Title: Proteins released into serum-free medium by rat NR8383 alveolar macrophages (rows 1–267 of 535)

Rat NR8383 alveolar macrophages were starved overnight in low serum and then kept for 24 hours in serum-free medium containing the DMSO vehicle. The medium was cleared of cells and debris and its proteins were analysed. It serves as the untreated reference for macrophages exposed to a peptidomimetic inhibitor of proprotein convertases.

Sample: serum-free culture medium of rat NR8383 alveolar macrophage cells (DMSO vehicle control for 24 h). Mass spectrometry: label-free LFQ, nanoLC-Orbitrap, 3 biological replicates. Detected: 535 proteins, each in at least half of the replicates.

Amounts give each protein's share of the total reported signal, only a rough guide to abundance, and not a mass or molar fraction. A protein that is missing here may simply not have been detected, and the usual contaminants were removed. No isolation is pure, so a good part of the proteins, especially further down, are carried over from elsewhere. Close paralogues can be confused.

gene	protein	share (%)	detected_in	known_location
Actg1	Actin, cytoplasmic 2	7.8	3/3	cytoplasm and cytoskeleton
Lyz1	Lysozyme C-1	4.1	3/3	secreted
Psap	Prosaposin	3.1	3/3	lysosome and secreted
Aldoa	Fructose-bisphosphate aldolase A	2.7	3/3	cytoplasm and myofibril
Txn	Thioredoxin	2.4	3/3	nucleus and cytoplasm
Gapdh	Glyceraldehyde-3-phosphate dehydrogenase	2.3	3/3	cytoplasm and cytosol
B2m	Beta-2-microglobulin	2.2	3/3	secreted
Eno1	Alpha-enolase	2	3/3	cytoplasm and cell membrane
Ppia	Peptidyl-prolyl cis-trans isomerase A	1.9	3/3	cytoplasm and secreted
Tmsb4x	Thymosin beta-4	1.9	3/3	cytoplasm and cytoskeleton
Pkm	Pyruvate kinase PKM	1.9	3/3	cytoplasm and nucleus
Gpnmb	Transmembrane glycoprotein NMB	1.8	3/3	cell membrane and melanosome membrane
Prdx1	Peroxiredoxin-1	1.8	3/3	cytoplasm
Prdx5	Peroxiredoxin-5, mitochondrial	1.7	3/3	mitochondrion and cytoplasm
Hspa8	Heat shock cognate 71 kDa protein	1.7	3/3	cytoplasm and melanosome
Tpi1	Triosephosphate isomerase	1.6	3/3	cytoplasm
Ldha	L-lactate dehydrogenase A chain	1.6	3/3	cytoplasm
Anxa1	Annexin A1	1.4	3/3	nucleus and cytoplasm
Ctsd	Cathepsin D	1.3	3/3	lysosome and melanosome
Lgals3	Galectin-3	1.3	3/3	cytoplasm and nucleus
Pgk1	Phosphoglycerate kinase 1	1.3	3/3	cytoplasm and cytosol
Vim	Vimentin	1.2	3/3	cytoplasm and cytoskeleton
Tkt	Transketolase	1.2	3/3	
Gpi	Glucose-6-phosphate isomerase	1.2	3/3	cytoplasm and secreted
Cand1	Cullin-associated NEDD8-dissociated protein 1	1	3/3	cytoplasm and nucleus
Akr1b7	Aldo-keto reductase family 1 member B7	0.96	3/3	cytoplasm
Grn	Progranulin	0.96	3/3	secreted and lysosome
Acta1/Actc1/Actg2/…	Actin, alpha skeletal muscle	0.91	3/3	cytoplasm and cytoskeleton
H2aj/H2ac25	Histone H2A.J	0.88	3/3	nucleus and chromosome
Cfl1	Cofilin-1	0.86	3/3	nucleus and cytoplasm
Nme2	Nucleoside diphosphate kinase B	0.85	3/3	cytoplasm and cell projection
Pfn1	Profilin-1	0.83	3/3	cytoplasm and cytoskeleton
H2bc1	Histone H2B type 1	0.76	3/3	nucleus and chromosome
Anxa2	Annexin A2	0.72	3/3	secreted and extracellular space
Arhgdia	Rho GDP-dissociation inhibitor 1	0.71	3/3	cytoplasm
S100a11	Protein S100-A11	0.7	3/3	cytoplasm and nucleus
Lpl	Lipoprotein lipase	0.69	3/3	cell membrane and secreted
Hsp90ab1	Heat shock protein HSP 90-beta	0.69	3/3	cytoplasm and melanosome
Capg	Macrophage-capping protein	0.68	3/3	nucleus and cytoplasm
Ywhae	14-3-3 protein epsilon	0.68	3/3	nucleus and cytoplasm
Eef1a1	Elongation factor 1-alpha 1	0.68	3/3	cytoplasm and nucleus
Tubb5	Tubulin beta-5 chain	0.67	3/3	cytoplasm and cytoskeleton
Eef2	Elongation factor 2	0.66	3/3	cytoplasm and nucleus
Taldo1	Transaldolase	0.66	3/3	nucleus and cytoplasm
Pgam1	Phosphoglycerate mutase 1	0.66	3/3	
Mdh1	Malate dehydrogenase, cytoplasmic	0.64	3/3	cytoplasm and cytosol
Anxa5	Annexin A5	0.64	3/3	
Msn	Moesin	0.63	3/3	cell membrane and cytoplasm
Tpm3	Tropomyosin alpha-3 chain	0.62	3/3	cytoplasm and cytoskeleton
Ctsb	Cathepsin B	0.57	3/3	lysosome and melanosome
Tuba1b	Tubulin alpha-1B chain	0.53	3/3	cytoplasm and cytoskeleton
Hspa5	Endoplasmic reticulum chaperone BiP	0.52	3/3	endoplasmic reticulum and melanosome
H4c2	Histone H4	0.52	3/3	nucleus and chromosome
Agt	Angiotensinogen	0.52	3/3	secreted
Cstb	Cystatin-B	0.51	3/3	cytoplasm
Lta4h	Leukotriene A-4 hydrolase	0.48	3/3	cytoplasm
Sod1	Superoxide dismutase [Cu-Zn]	0.47	3/3	cytoplasm and nucleus
Vcp	Transitional endoplasmic reticulum ATPase	0.43	3/3	cytoplasm and cytosol
P4hb	Protein disulfide-isomerase	0.4	3/3	endoplasmic reticulum and melanosome
Nucb1	Nucleobindin-1	0.4	3/3	Golgi and cytoplasm
Cap1	Adenylyl cyclase-associated protein 1	0.36	3/3	cell membrane
Actn4	Alpha-actinin-4	0.36	3/3	nucleus and cytoplasm
Il1rn	Interleukin-1 receptor antagonist protein	0.36	3/3	secreted
Mmp9	Matrix metalloproteinase-9	0.34	3/3	secreted and extracellular space
Gsn	Gelsolin	0.33	3/3	secreted and cytoplasm
Wdr1	WD repeat-containing protein 1	0.33	3/3	cytoplasm and cytoskeleton
Pgd	6-phosphogluconate dehydrogenase, decarboxylating	0.33	3/3	cytoplasm
Hsp90aa1	Heat shock protein HSP 90-alpha	0.32	3/3	nucleus and cytoplasm
Gdi2	Rab GDP dissociation inhibitor beta	0.32	3/3	cytoplasm and membrane
Cltc	Clathrin heavy chain 1	0.29	3/3	cytoplasmic vesicle membrane and membrane
Mtpn	Myotrophin	0.29	3/3	cytoplasm and nucleus
Akr1a1	Aldo-keto reductase family 1 member A1	0.29	3/3	cytoplasm and cytosol
Hnrnpa2b1	Heterogeneous nuclear ribonucleoproteins A2/B1	0.26	3/3	nucleus and cytoplasm
Ywhaz	14-3-3 protein zeta/delta	0.26	3/3	cytoplasm and melanosome
Vat1	Synaptic vesicle membrane protein VAT-1 homolog	0.25	3/3	cytoplasm and mitochondrion
Serpina3l	Serine protease inhibitor 2.1	0.25	3/3	
Idh1	Isocitrate dehydrogenase [NADP] cytoplasmic	0.24	3/3	cytoplasm and cytosol
Ppp2ca/Ppp2cb	Serine/threonine-protein phosphatase 2A catalytic subunit alpha isoform	0.24	3/3	cytoplasm and nucleus
Fabp5	Fatty acid-binding protein 5	0.24	3/3	cytoplasm and nucleus
Serpinb1a	Leukocyte elastase inhibitor A	0.23	3/3	secreted and cytoplasm
Actn1	Alpha-actinin-1	0.22	3/3	cytoplasm and cytoskeleton
P16391	RT1 class I histocompatibility antigen, AA alpha chain	0.22	3/3	membrane
Lgals3bp	Galectin-3-binding protein	0.21	3/3	secreted and extracellular space
App	Amyloid-beta precursor protein	0.21	3/3	cell membrane and membrane
Pnp	Purine nucleoside phosphorylase	0.21	3/3	cytoplasm
Calr	Calreticulin	0.21	3/3	endoplasmic reticulum and cytoplasm
Mdh2	Malate dehydrogenase, mitochondrial	0.21	3/3	mitochondrion
Gda	Guanine deaminase	0.2	3/3	
Lgmn	Legumain	0.19	3/3	lysosome
Cst3	Cystatin-C	0.19	3/3	secreted
Pygl	Glycogen phosphorylase, liver form	0.19	3/3	cytoplasm and cytosol
Ywhag	14-3-3 protein gamma	0.18	3/3	cytoplasm and cytosol
Hmgb1	High mobility group protein B1	0.18	3/3	nucleus and cytoplasm
Lmna	Prelamin-A/C	0.18	3/3	nucleus and nucleoplasm
Ppib	Peptidyl-prolyl cis-trans isomerase B	0.17	3/3	endoplasmic reticulum and melanosome
Ccl6	C-C motif chemokine 6	0.17	3/3	secreted
Tubb4b	Tubulin beta-4B chain	0.17	3/3	cytoplasm and cytoskeleton
Tpt1	Translationally-controlled tumor protein	0.17	3/3	cytoplasm
G6pdx	Glucose-6-phosphate 1-dehydrogenase	0.16	3/3	cytoplasm and cytosol
Fabp4	Fatty acid-binding protein, adipocyte	0.16	3/3	cytoplasm and nucleus
Eif5a	Eukaryotic translation initiation factor 5A-1	0.16	3/3	cytoplasm and nucleus
Kif27	Kinesin-like protein KIF27	0.16	3/3	cytoplasm and cytoskeleton
Timp2	Metalloproteinase inhibitor 2	0.16	3/3	secreted
Cndp2	Cytosolic non-specific dipeptidase	0.15	3/3	cytoplasm
Pdia3	Protein disulfide-isomerase A3	0.15	3/3	endoplasmic reticulum and melanosome
Myh9	Myosin-9	0.15	3/3	cytoplasm and cytoskeleton
Dpysl2	Dihydropyrimidinase-related protein 2	0.13	3/3	cytoplasm and cytosol
Prdx2	Peroxiredoxin-2	0.13	3/3	cytoplasm
Capzb	F-actin-capping protein subunit beta	0.13	3/3	cytoplasm and cytoskeleton
Rplp2	Large ribosomal subunit protein P2	0.13	3/3	
Myl6	Myosin light polypeptide 6	0.13	3/3	
Mif	Macrophage migration inhibitory factor	0.13	3/3	secreted and cytoplasm
Blmh	Bleomycin hydrolase	0.12	3/3	cytoplasm and cytoplasmic granule
Actr3	Actin-related protein 3	0.12	3/3	cytoplasm and cytoskeleton
Cotl1	Coactosin-like protein	0.12	3/3	cytoplasm and cytoskeleton
Eno2	Gamma-enolase	0.12	3/3	cytoplasm and cell membrane
Smpdl3a	Cyclic GMP-AMP phosphodiesterase SMPDL3A	0.12	3/3	secreted
Ncl	Nucleolin	0.12	3/3	nucleus and nucleolus
Eif4a2	Eukaryotic initiation factor 4A-II	0.12	3/3	
Rnh1	Ribonuclease inhibitor	0.11	3/3	cytoplasm and nucleus
Tpm4	Tropomyosin alpha-4 chain	0.11	3/3	cytoplasm and cytoskeleton
Eef1d	Elongation factor 1-delta	0.11	3/3	nucleus
Cd44	CD44 antigen	0.11	3/3	cell membrane and cell projection
Pgls	6-phosphogluconolactonase	0.11	3/3	cytoplasm
Atp6v1b2	V-type proton ATPase subunit B, brain isoform	0.11	3/3	apical cell membrane and melanosome
Got2	Aspartate aminotransferase, mitochondrial	0.1	3/3	mitochondrion and cell membrane
Atic	Bifunctional purine biosynthesis protein ATIC	0.1	3/3	cytoplasm and cytosol
Pafah1b1	Platelet-activating factor acetylhydrolase IB subunit alpha	0.1	3/3	cytoplasm and cytoskeleton
Ostf1	Osteoclast-stimulating factor 1	0.1	3/3	cytoplasm
Lap3	Cytosol aminopeptidase	0.1	3/3	cytoplasm
Rpsa	Small ribosomal subunit protein uS2	0.1	3/3	cell membrane and cytoplasm
Uba1	Ubiquitin-like modifier-activating enzyme 1	0.1	3/3	cytoplasm and mitochondrion
Manf	Mesencephalic astrocyte-derived neurotrophic factor	0.1	3/3	secreted and endoplasmic reticulum
Park7	Parkinson disease protein 7 homolog	0.1	3/3	cell membrane and cytoplasm
Dstn	Destrin	0.1	3/3	
Hnrnpa3	Heterogeneous nuclear ribonucleoprotein A3	0.099	3/3	nucleus
Eef1g	Elongation factor 1-gamma	0.096	3/3	
Ifi30	Gamma-interferon-inducible lysosomal thiol reductase	0.096	3/3	secreted and lysosome
Tagln2	Transgelin-2	0.094	3/3	
Cct3	T-complex protein 1 subunit gamma	0.094	3/3	cytoplasm
Ctsz	Cathepsin Z	0.093	3/3	secreted
Hspe1	10 kDa heat shock protein, mitochondrial	0.093	3/3	mitochondrion
Cfd	Complement factor D	0.092	3/3	secreted
Clic1	Chloride intracellular channel protein 1	0.09	3/3	nucleus and cytoplasm
Ywhah	14-3-3 protein eta	0.089	3/3	cytoplasm
RT1-Aw2	Class I histocompatibility antigen, Non-RT1.A alpha-1 chain	0.089	3/3	membrane
Txnrd1	Thioredoxin reductase 1, cytoplasmic	0.088	3/3	cytoplasm
Mmp12	Macrophage metalloelastase	0.086	3/3	secreted and extracellular space
Stip1	Stress-induced-phosphoprotein 1	0.085	3/3	cytoplasm and nucleus
Gstp1	Glutathione S-transferase P	0.084	3/3	cytoplasm and mitochondrion
Dbi	Acyl-CoA-binding protein	0.082	3/3	endoplasmic reticulum and Golgi
Alcam	CD166 antigen	0.082	3/3	cell membrane and cell projection
Pdxk	Pyridoxal kinase	0.081	3/3	cytoplasm and cytosol
Prdx6	Peroxiredoxin-6	0.079	3/3	cytoplasm and lysosome
Arpc1b	Actin-related protein 2/3 complex subunit 1B	0.078	3/3	cytoplasm and cytoskeleton
Lasp1	LIM and SH3 domain protein 1	0.077	3/3	cytoplasm and cell cortex
Hsp90b1	Endoplasmin	0.076	3/3	endoplasmic reticulum and sarcoplasmic reticulum lumen
Capza2	F-actin-capping protein subunit alpha-2	0.075	3/3	
Psme1	Proteasome activator complex subunit 1	0.075	3/3	
Plod1	Procollagen-lysine,2-oxoglutarate 5-dioxygenase 1	0.075	3/3	rough endoplasmic reticulum membrane
Cct2	T-complex protein 1 subunit beta	0.074	3/3	cytoplasm
Pdia4	Protein disulfide-isomerase A4	0.071	3/3	endoplasmic reticulum and melanosome
Psma6	Proteasome subunit alpha type-6	0.071	3/3	cytoplasm and nucleus
Rps28	Small ribosomal subunit protein eS28	0.07	3/3	cytoplasm and cytosol
Glod4	Glyoxalase domain-containing protein 4	0.068	3/3	mitochondrion
Mvp	Major vault protein	0.068	3/3	cytoplasm and nucleus
Actr2	Actin-related protein 2	0.068	3/3	cytoplasm and cytoskeleton
Crip1	Cysteine-rich protein 1	0.066	2/3	
Hk3	Hexokinase-3	0.066	3/3	
Hspa4	Heat shock 70 kDa protein 4	0.066	3/3	cytoplasm
Nme1	Nucleoside diphosphate kinase A	0.065	3/3	cytoplasm and nucleus
Ddx39b/Ddx39a	Spliceosome RNA helicase Ddx39b	0.064	3/3	nucleus and cytoplasm
Fam3c	Protein FAM3C	0.062	3/3	secreted and cytoplasmic vesicle
Clta	Clathrin light chain A	0.061	3/3	cytoplasmic vesicle membrane and membrane
Ywhab	14-3-3 protein beta/alpha	0.061	3/3	cytoplasm and melanosome
Hmox1	Heme oxygenase 1	0.061	3/3	endoplasmic reticulum
Rac1	Ras-related C3 botulinum toxin substrate 1	0.06	3/3	cell membrane and melanosome
Rps3a	Small ribosomal subunit protein eS1	0.06	3/3	cytoplasm and nucleus
Ppt1	Palmitoyl-protein thioesterase 1	0.059	3/3	lysosome and secreted
Hnrnpa1	Heterogeneous nuclear ribonucleoprotein A1	0.057	3/3	nucleus and cytoplasm
Psma7	Proteasome subunit alpha type-7	0.057	3/3	cytoplasm and nucleus
Ldhb	L-lactate dehydrogenase B chain	0.057	3/3	cytoplasm and mitochondrion
Snd1	Staphylococcal nuclease domain-containing protein 1	0.057	3/3	cytoplasm and nucleus
Ctsc	Dipeptidyl peptidase 1	0.056	3/3	lysosome
Pitpna	Phosphatidylinositol transfer protein alpha isoform	0.056	3/3	cytoplasm and nucleus
Ran	GTP-binding nuclear protein Ran	0.056	3/3	nucleus and cytoplasm
Gsr	Glutathione reductase	0.055	3/3	mitochondrion and cytoplasm
Ctss	Cathepsin S	0.053	3/3	lysosome and secreted
Hmgb2	High mobility group protein B2	0.052	3/3	nucleus and chromosome
Arpc2	Actin-related protein 2/3 complex subunit 2	0.051	3/3	cytoplasm and cytoskeleton
Gsto1	Glutathione S-transferase omega-1	0.051	3/3	cytoplasm and cytosol
A1m	Alpha-1-macroglobulin	0.051	3/3	secreted
Psme2	Proteasome activator complex subunit 2	0.051	3/3	
Pdcd6ip	Programmed cell death 6-interacting protein	0.051	3/3	cytoplasm and cytosol
Kpnb1	Importin subunit beta-1	0.051	3/3	cytoplasm and nucleus
H3-3b	Histone H3.1	0.049	3/3	nucleus and chromosome
Comt	Catechol O-methyltransferase	0.048	3/3	cytoplasm and cell membrane
Qsox1	Sulfhydryl oxidase 1	0.047	3/3	Golgi and secreted
Sod2	Superoxide dismutase [Mn], mitochondrial	0.047	3/3	mitochondrion
Ak2	Adenylate kinase 2, mitochondrial	0.046	3/3	mitochondrion
Ccn3	CCN family member 3	0.046	3/3	secreted and cytoplasm
Hspd1	60 kDa heat shock protein, mitochondrial	0.046	3/3	mitochondrion
Cmpk1	UMP-CMP kinase	0.045	3/3	nucleus and cytoplasm
Rpl5	Large ribosomal subunit protein uL18	0.045	3/3	cytoplasm and nucleus
Pdlim1	PDZ and LIM domain protein 1	0.043	3/3	cytoplasm and cytoskeleton
Hnrnpk	Heterogeneous nuclear ribonucleoprotein K	0.042	3/3	cytoplasm and nucleus
Calu	Calumenin	0.042	3/3	endoplasmic reticulum and Golgi
Hprt1	Hypoxanthine-guanine phosphoribosyltransferase	0.041	3/3	cytoplasm
Dpp7	Dipeptidyl peptidase 2	0.041	3/3	lysosome and cytoplasmic vesicle
Cct4	T-complex protein 1 subunit delta	0.041	3/3	cytoplasm and melanosome
Tcp1	T-complex protein 1 subunit alpha	0.041	3/3	cytoplasm and cytosol
St13	Hsc70-interacting protein	0.04	3/3	cytoplasm
Tubb2a	Tubulin beta-2A chain	0.04	3/3	cytoplasm and cytoskeleton
Aprt	Adenine phosphoribosyltransferase	0.04	3/3	cytoplasm
Vcl	Vinculin	0.04	3/3	cell membrane and cell junction
Map4	Microtubule-associated protein 4	0.039	3/3	cytoplasm and cytoskeleton
Atp6ap1	V-type proton ATPase subunit S1	0.039	3/3	endoplasmic reticulum and cytoplasmic vesicle
Sirpa	Tyrosine-protein phosphatase non-receptor type substrate 1	0.039	3/3	membrane
Csrp1	Cysteine and glycine-rich protein 1	0.038	3/3	nucleus
Rps14	Small ribosomal subunit protein uS11	0.038	3/3	cytoplasm and nucleus
Rps21	Small ribosomal subunit protein eS21	0.037	3/3	cytoplasm and cytosol
Rhoa	Transforming protein RhoA	0.037	3/3	cell membrane and cytoplasm
Anp32b	Acidic leucine-rich nuclear phosphoprotein 32 family member B	0.037	3/3	nucleus
Pabpc1	Polyadenylate-binding protein 1	0.037	3/3	cytoplasm and stress granule
Dpp3	Dipeptidyl peptidase 3	0.036	3/3	cytoplasm
Anxa4	Annexin A4	0.036	3/3	zymogen granule membrane
Naga	Alpha-N-acetylgalactosaminidase	0.035	3/3	lysosome
Hint1	Adenosine 5'-monophosphoramidase HINT1	0.035	3/3	cytoplasm and nucleus
Set	Protein SET	0.035	3/3	cytoplasm and cytosol
Gars1	Glycine--tRNA ligase	0.035	3/3	cytoplasm and mitochondrion
Anp32a	Acidic leucine-rich nuclear phosphoprotein 32 family member A	0.034	3/3	nucleus and cytoplasm
Rps27a/Uba52/Ubb/…	Ubiquitin-ribosomal protein eS31 fusion protein	0.034	3/3	cytoplasm and nucleus
Psma5	Proteasome subunit alpha type-5	0.034	3/3	cytoplasm and nucleus
Yars1	Tyrosine--tRNA ligase, cytoplasmic	0.034	3/3	cytoplasm and nucleus
Aco1	Cytoplasmic aconitate hydratase	0.033	3/3	cytoplasm and cytosol
Fkbp1a	Peptidyl-prolyl cis-trans isomerase FKBP1A	0.033	3/3	cytoplasm and cytosol
Wars1	Tryptophan--tRNA ligase, cytoplasmic	0.032	3/3	cytoplasm
Ywhaq	14-3-3 protein theta	0.032	3/3	cytoplasm
H1-4	Histone H1.4	0.032	3/3	nucleus and chromosome
Rps3	Small ribosomal subunit protein uS3	0.032	3/3	cytoplasm and nucleus
Rps8	Small ribosomal subunit protein eS8	0.031	2/3	cytoplasm and membrane
Cct5	T-complex protein 1 subunit epsilon	0.031	3/3	cytoplasm and cytoskeleton
Grb2	Growth factor receptor-bound protein 2	0.031	3/3	nucleus and cytoplasm
Pdia6	Protein disulfide-isomerase A6	0.031	3/3	endoplasmic reticulum and cell membrane
Ptges3	Prostaglandin E synthase 3	0.031	3/3	cytoplasm
Rplp0	Large ribosomal subunit protein uL10	0.03	3/3	nucleus and cytoplasm
Xpnpep1	Xaa-Pro aminopeptidase 1	0.03	3/3	cytoplasm
Pebp1	Phosphatidylethanolamine-binding protein 1	0.03	3/3	cytoplasm and membrane
Rpl10a	Large ribosomal subunit protein uL1	0.03	3/3	cytoplasm
Ufm1	Ubiquitin-fold modifier 1	0.03	3/3	nucleus and cytoplasm
Rpl4	Large ribosomal subunit protein uL4	0.03	3/3	cytoplasm
Calm3/Calm2/Calm1	Calmodulin-3	0.03	3/3	cytoplasm and cytoskeleton
Serbp1	SERPINE1 mRNA-binding protein 1	0.03	3/3	cytoplasm and nucleus
Cnbp	CCHC-type zinc finger nucleic acid binding protein	0.03	3/3	nucleus and cytoplasm
Hnrnpf	Heterogeneous nuclear ribonucleoprotein F	0.029	3/3	nucleus and nucleoplasm
Erp29	Endoplasmic reticulum resident protein 29	0.029	3/3	endoplasmic reticulum and melanosome
Nampt	Nicotinamide phosphoribosyltransferase	0.029	3/3	nucleus and cytoplasm
Mapre1	Microtubule-associated protein RP/EB family member 1	0.028	3/3	cytoplasm and cytoskeleton
Cbr1	Carbonyl reductase [NADPH] 1	0.028	3/3	cytoplasm
Il1rap	Interleukin-1 receptor accessory protein	0.028	3/3	membrane
Gaa	Lysosomal alpha-glucosidase	0.028	3/3	lysosome
Tbca	Tubulin-specific chaperone A	0.028	3/3	cytoplasm and cytoskeleton
Adam17	Disintegrin and metalloproteinase domain-containing protein 17	0.027	3/3	membrane
Rps12	Small ribosomal subunit protein eS12	0.027	3/3	nucleus and nucleolus
Tpm2	Tropomyosin beta chain	0.027	2/3	cytoplasm and cytoskeleton
Nedd8	Ubiquitin-like protein NEDD8	0.027	3/3	nucleus
Jpt1	Jupiter microtubule associated homolog 1	0.027	3/3	nucleus and cytoplasm

Typical macrophage secretory products rank high: lysozyme, prosaposin, GPNMB, progranulin, lipoprotein lipase and cathepsins. Many cytosolic glycolytic enzymes and chaperones are also abundant, so part of the medium content likely comes from leaked or dying cells.